**Proteins co-purifying with GFP-tagged Mta2 from mouse embryonic stem cell nuclear extract**

Mta2 is one of three paralogous MTA scaffold proteins of the NuRD chromatin remodelling and deacetylase complex. Mta2 was tagged with GFP at its endogenous locus in mouse embryonic stem cells and pulled down from nuclear extracts with GFP-binding beads. Pull-downs from untagged wild-type cells served as the background control.

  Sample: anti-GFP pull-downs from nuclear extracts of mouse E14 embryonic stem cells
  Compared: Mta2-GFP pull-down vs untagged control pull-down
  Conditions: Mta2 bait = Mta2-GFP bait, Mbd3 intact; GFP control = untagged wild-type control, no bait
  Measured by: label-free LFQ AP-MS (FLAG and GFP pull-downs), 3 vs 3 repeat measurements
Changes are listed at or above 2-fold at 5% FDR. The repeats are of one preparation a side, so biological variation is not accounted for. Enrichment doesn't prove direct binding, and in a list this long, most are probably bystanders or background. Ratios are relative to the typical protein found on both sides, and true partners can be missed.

Of 881 proteins tested, 107 were enriched.

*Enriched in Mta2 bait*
gene,protein id,description,fold,q
Mta3,Q3UII8,Metastasis-associated protein MTA3,850×,2e-05
Mta2,Q9R190,Metastasis-associated protein MTA2,470×,1e-05
Cdk2ap1,O35207,Cyclin-dependent kinase 2-associated protein 1,450×,0.0002
Gatad2a,Q8CHY6,Transcriptional repressor p66 alpha,430×,2e-05
Gatad2b,Q8VHR5,Transcriptional repressor p66-beta,350×,2e-05
Mbd2,Q9Z2E1,Methyl-CpG-binding domain protein 2,300×,2e-05
Mta1,Q8K4B0,Metastasis-associated protein MTA1,250×,1e-05
Mbd3,Q9Z2D8,Methyl-CpG-binding domain protein 3,250×,3e-05
Zmynd8,A2A483,"Zinc finger, MYND-type containing 8",240×,0.0001
Sall3,Q62255,Sal-like protein 3,220×,1e-05
Hdac2,P70288,Histone deacetylase 2,130×,0.0004
Znf462,B1AWL2,Zinc finger protein 462,100×,2e-05
Hdac1,O09106,Histone deacetylase 1,96×,2e-05
Znf296,E9Q6W4,Zinc finger protein 296,75×,6e-05
Rbbp4,Q60972,Histone-binding protein RBBP4,74×,2e-05
Chd4,E9QAS4,Chromodomain-helicase-DNA-binding protein 4,72×,2e-05
Zfp512b,B7ZCR6,Zinc finger protein 512B,65×,0.0001
Sall1,Q9ER74,Sal-like protein 1,62×,2e-05
Sall4,Q8BX22,Sal-like protein 4,61×,2e-05
Znf219,Q6IQX8,Zinc finger protein 219,60×,4e-05
Rbbp7,Q60973,Histone-binding protein RBBP7,45×,2e-05
Wdr5,P61965,WD repeat-containing protein 5,33×,0.001
Chd7,A2AJK6,Chromodomain-helicase-DNA-binding protein 7,14×,0.0004
Kpna4,O35343,Importin subunit alpha-3,12×,7e-05
Kpna3,O35344,Importin subunit alpha-4,10×,0.0002
Zfp462,Q69ZA0,MKIAA1803 protein,10×,0.0008
Ehmt2,Q9Z148,Histone-lysine N-methyltransferase EHMT2,8.3×,0.0005
Ehmt1,Q5DW34,Histone-lysine N-methyltransferase EHMT1,7.3×,0.0007
Myo1b,P46735,Unconventional myosin-Ib,5.4×,0.01
Kpna2,P52293,Importin subunit alpha-1,4.2×,0.001
Cenpv,Q9CXS4,Centromere protein V,3.9×,0.006
Wiz,O88286,Protein Wiz,3.7×,0.01
Csnk2a1,Q60737,Casein kinase II subunit alpha,3.3×,0.04
H1-4,P43274,Histone H1.4,3×,0.01
Ftsj3,Q9DBE9,pre-rRNA 2'-O-ribose RNA methyltransferase FTSJ3,2.9×,0.009
Ewsr1,Q61545,RNA-binding protein EWS,2.9×,0.01
Nop53,Q8BK35,Ribosome biogenesis protein NOP53,2.8×,0.05
Atrx,Q61687,Transcriptional regulator ATRX,2.8×,0.01
Larp1,Q6ZQ58,La-related protein 1,2.7×,0.01
Rps10,P63325,Small ribosomal subunit protein eS10,2.7×,0.01
Baz2a,Q91YE5,Bromodomain adjacent to zinc finger domain protein 2A,2.7×,0.04
H1-5,P43276,Histone H1.5,2.7×,0.007
Parp1,Q921K2,Poly [ADP-ribose] polymerase,2.6×,0.01
Rps11,P62281,Small ribosomal subunit protein uS17,2.6×,0.01
Rps19,Q9CZX8,Small ribosomal subunit protein eS19,2.5×,0.01
Rps27a,P62983,Ubiquitin-ribosomal protein eS31 fusion protein,2.5×,0.02
Nacc1,Q7TSZ8,Nucleus accumbens-associated protein 1,2.5×,0.01
Hic2,Q9JLZ6,Hypermethylated in cancer 2 protein,2.5×,0.02
Pabpc1,P29341,Polyadenylate-binding protein 1,2.5×,0.01
Rbm14,Q8C2Q3,RNA-binding protein 14,2.5×,0.01
Pabpc4,A3KFU5,Polyadenylate-binding protein,2.5×,0.02
Rps8,P62242,Small ribosomal subunit protein eS8,2.4×,0.01
H2bc7/H2bc1/H2bu2,P10853,Histone H2B type 1-F/J/L,2.4×,0.03
H1-2,P15864,Histone H1.2,2.4×,0.01
Rps3a,P97351,Small ribosomal subunit protein eS1,2.4×,0.01
Kpna1,Q60960,Importin subunit alpha-5,2.4×,0.03
Rps24,P62849,Small ribosomal subunit protein eS24,2.4×,0.01
Ddx54,Q8K4L0,ATP-dependent RNA helicase DDX54,2.3×,0.05
Rps25,P62852,Small ribosomal subunit protein eS25,2.3×,0.02
Rps17,P63276,Small ribosomal subunit protein eS17,2.2×,0.01
Rbm10,Q99KG3,RNA-binding protein 10,2.2×,0.02
Rps14,P62264,Small ribosomal subunit protein uS11,2.2×,0.01
Supt16h,Q920B9,FACT complex subunit SPT16,2.2×,0.01
Rpl26,P61255,Large ribosomal subunit protein uL24,2.1×,0.04
Rpl17,Q9CPR4,Large ribosomal subunit protein uL22,2.1×,0.05
Aatf,Q9JKX4,Protein AATF,2.1×,0.03
Rpl24,Q8BP67,Large ribosomal subunit protein eL24,2.1×,0.04
Rps28,P62858,Small ribosomal subunit protein eS28,2.1×,0.04
Myl6,Q60605,Myosin light polypeptide 6,2.1×,0.05
Znf148,Q61624,Zinc finger protein 148,2×,0.05
Igf2bp1,O88477,Insulin-like growth factor 2 mRNA-binding protein 1,2×,0.02
Chd1,P40201,Chromodomain-helicase-DNA-binding protein 1,2×,0.05

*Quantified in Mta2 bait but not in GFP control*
gene name,protein id,protein,replicates detected
Chd3,B1AR17,Chromodomain helicase DNA binding protein 3,3/3
Sall2,Q9QX96,Sal-like protein 2,3/3
Znf532,Q6NXK2,Zinc finger protein 532,3/3
Znf592,Q8BHZ4,Zinc finger protein 592,3/3
Znf687,Q9D2D7,Zinc finger protein 687,3/3
Zbtb7b,Q64321,Zinc finger and BTB domain-containing protein 7B,3/3
Zbtb2,Q3V3W4,Zinc finger and BTB domain containing 2,3/3
Ccdc71,Q8VEG0,Coiled-coil domain-containing protein 71,3/3
L3mbtl2,P59178,Lethal(3)malignant brain tumor-like protein 2,3/3
Scml2,Q8BYC8,Scm polycomb group protein-like 2,3/3
Bbx,Q8VBW5,HMG box transcription factor BBX,3/3
Fbxo11,Q7TPD1,F-box only protein 11,3/3
Zmym2,Q9CU65,Zinc finger MYM-type protein 2,3/3
Fxr2,Q9WVR4,RNA-binding protein FXR2,3/3
Rpl37,Q9D823,Large ribosomal subunit protein eL37,3/3
Arid5b,Q8BM75,AT-rich interactive domain-containing protein 5B,3/3
Zdbf2,Q5SS00,DBF4-type zinc finger-containing protein 2 homolog,3/3
Bend3,Q6PAL0,BEN domain-containing protein 3,3/3
Tfam,P40630,"Transcription factor A, mitochondrial",3/3
Tcf20,Q9EPQ8,Transcription factor 20,3/3
Suds3,Q8BR65,Sin3 histone deacetylase corepressor complex component SDS3,3/3
Mov10,P23249,Putative helicase MOV-10,3/3
Phf14,Q9D4H9,PHD finger protein 14,3/3
Blm,O88700,RecQ-like DNA helicase BLM,3/3
Xrcc6,P23475,X-ray repair cross-complementing protein 6,3/3
Ccdc86,Q9JJ89,Coiled-coil domain-containing protein 86,3/3
Nr0b1,Q61066,Nuclear receptor subfamily 0 group B member 1,3/3
Cux1,P53564,Homeobox protein cut-like 1,3/3
Ddx56,Q9D0R4,Probable ATP-dependent RNA helicase DDX56,3/3
Pwwp2a,Q69Z61,PWWP domain-containing protein 2A,3/3
Parp2,O88554,Poly [ADP-ribose] polymerase 2,3/3
Cwc27,Q3TKY6,Spliceosome-associated protein CWC27 homolog,3/3
Exosc7,Q9D0M0,Exosome complex exonuclease RRP42,3/3
Trim24,Q64127,Transcription intermediary factor 1-alpha,3/3
Shprh,Q7TPQ3,E3 ubiquitin-protein ligase SHPRH,3/3

All core NuRD subunits are strongly enriched, including both other MTA paralogues (Mta1, Mta3), Hdac1/2, Rbbp4/7, Gatad2a/b, Mbd2/3, Cdk2ap1 and Chd4. Many known NuRD-associated zinc finger and SALL proteins (Sall1–4, Znf296, Znf219, Zfp512b, Zmynd8) also co-purify, together with Wdr5 and the Ehmt1/Ehmt2 methyltransferases. The three replicates are repeated pull-downs from a single nuclear extract preparation, so they reflect technical rather than biological variation.